== Receptor protein kinase TMK1 (TMK1) in Arabidopsis thaliana [P43298] ==

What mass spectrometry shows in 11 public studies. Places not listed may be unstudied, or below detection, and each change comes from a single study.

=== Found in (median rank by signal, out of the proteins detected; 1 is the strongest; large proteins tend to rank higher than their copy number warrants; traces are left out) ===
- seedling	#2900 of 6100 (2 studies, 2200 to 3600)
- whole plant	#3600 of 7600 (2 studies, 3400 to 3800)
- root	#3700 of 6400 (2 studies, 2900 to 4600)

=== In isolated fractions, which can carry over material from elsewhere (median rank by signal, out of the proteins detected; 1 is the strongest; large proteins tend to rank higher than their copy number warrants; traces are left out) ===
- cultured cells, clathrin-coated vesicles	#910 of 3400 (1 study)
- root, plasma membrane	#1200 of 4800 (1 study)

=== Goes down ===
- nitrogen starvation vs control with nitrogen, in atg5 knockout, in Arabidopsis thaliana plants: 2.2× (n=4)
- carbon starvation vs control with carbon, in atg7 knockout, in Arabidopsis thaliana plants: 1.5× (n=4)
- carbon starvation vs control with carbon, in atg8 nine-gene mutant, in Arabidopsis thaliana plants: quantified only in atg8 control (n=4)

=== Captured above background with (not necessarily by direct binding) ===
- CASP1-TurboID vs cytosolic TurboID, in streptavidin pull-downs from roots of Arabidopsis thaliana seedlings fed biotin: quantified only in CASP1-TurboID (n=3)
- AHA-labelled click enrichment vs no-AHA control, in click-enriched newly synthesized proteins from Arabidopsis thaliana seedlings: 9.2× (n=4)

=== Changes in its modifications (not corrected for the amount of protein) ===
- K746 ubiquitination (K-ε-GG) (P43298): dexamethasone (10 µM, 6 h, VND7 induction) vs mock, in VND7-VP16-GR line, in 10-day-old Arabidopsis thaliana seedlings: 2.8× lower (n=4)
- S514 phosphorylation (P43298): phosphate vs phosphate-starved, in Arabidopsis thaliana suspension cell cultures: 8.5× higher (n=4)
- S514 phosphorylation (P43298): phosphite vs phosphate-starved, in Arabidopsis thaliana suspension cell cultures: 13× higher (n=3)
- S516 phosphorylation (P43298): phosphate vs phosphate-starved, in Arabidopsis thaliana suspension cell cultures: 6× higher (n=4)
- S516 phosphorylation (P43298): phosphite vs phosphate-starved, in Arabidopsis thaliana suspension cell cultures: 9.2× higher (n=3)
- S518 phosphorylation (P43298): phosphate vs phosphate-starved, in Arabidopsis thaliana suspension cell cultures: 4.2× higher (n=4)
- S519 phosphorylation (P43298): phosphate vs phosphate-starved, in Arabidopsis thaliana suspension cell cultures: 13× higher (n=4)
- S519 phosphorylation (P43298): phosphite vs phosphate-starved, in Arabidopsis thaliana suspension cell cultures: 10× higher (n=3)